**Interaction partners of ubiquitination-deficient versus wild-type GFP-podocalyxin in human PC3 prostate cancer cells**

Ubiquitination of the cytoplasmic tail of podocalyxin (PODXL), an apical sialomucin linked to metastasis, is thought to control how much of the protein sits at the cell cortex. PC3 prostate cancer cells expressing GFP-tagged wild-type PODXL or a 4K>R mutant, which cannot be ubiquitinated at four tail lysines, were SILAC-labelled. GFP-Trap pull-downs from the two lines were compared directly by mass spectrometry.

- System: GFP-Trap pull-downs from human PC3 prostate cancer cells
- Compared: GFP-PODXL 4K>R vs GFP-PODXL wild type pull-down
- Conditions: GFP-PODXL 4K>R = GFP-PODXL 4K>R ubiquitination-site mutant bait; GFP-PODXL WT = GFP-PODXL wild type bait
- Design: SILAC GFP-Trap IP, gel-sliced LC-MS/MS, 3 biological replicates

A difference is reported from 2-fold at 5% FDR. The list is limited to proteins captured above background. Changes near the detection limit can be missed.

Of 1587 proteins compared, 2 were higher and 1 lower in “GFP-PODXL 4K>R” than in “GFP-PODXL WT”.

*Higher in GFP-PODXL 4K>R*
gene name,accession,name,factor,same direction in,q
HSPA4L,O95757,Heat shock 70 kDa protein 4L,4.2x,3/3,0.02
HSPA5,P11021,Endoplasmic reticulum chaperone BiP,3.2x,3/3,0.02

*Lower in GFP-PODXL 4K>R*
gene,accession,protein name,factor,same direction in,q
NHERF1,O14745,Na(+)/H(+) exchange regulatory cofactor NHE-RF1,7.9x,2/2,0.02

The ER chaperone BiP (HSPA5) and the cytosolic heat-shock protein HSPA4L are higher with the mutant, while the PDZ scaffold NHERF1, which binds the PODXL C-terminus, is lower. This is compatible with a shift in where the mutant protein resides in the cell.